== Drosophila melanogaster tfc (RE15268p) ==

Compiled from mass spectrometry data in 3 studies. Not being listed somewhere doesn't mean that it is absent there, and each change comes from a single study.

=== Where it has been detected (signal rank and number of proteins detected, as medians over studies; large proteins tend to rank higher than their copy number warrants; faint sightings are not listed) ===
- head  rank 3200 of 5300 (1 study)

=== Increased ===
- heterozygous atg2 mutation vs mtDNA mutator alone — whole third instar Drosophila melanogaster larvae — 2.2-fold (n=4)
- heterozygous dilp1 mutation vs mtDNA mutator alone — whole third instar Drosophila melanogaster larvae — 1.8-fold (n=4)

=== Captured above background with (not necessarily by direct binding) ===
- HA-LUBEL 1-872 pull-down vs LacZ control — anti-HA pull-downs from body-wall carcass of third-instar Drosophila melanogaster larvae expressing the transgene in muscle (Mef2-GAL4) — 67-fold (n=2)